# Xenopus tropicalis Apoptosis inhibitor 5 (api5)

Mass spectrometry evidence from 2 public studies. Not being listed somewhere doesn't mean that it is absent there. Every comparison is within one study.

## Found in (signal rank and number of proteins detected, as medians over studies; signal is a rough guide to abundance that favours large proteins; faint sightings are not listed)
* embryo [no. 990 of 1900 (1 study)]
* toe tip [no. 1200 of 2300 (1 study)]
* back skin [no. 1300 of 2100 (1 study)]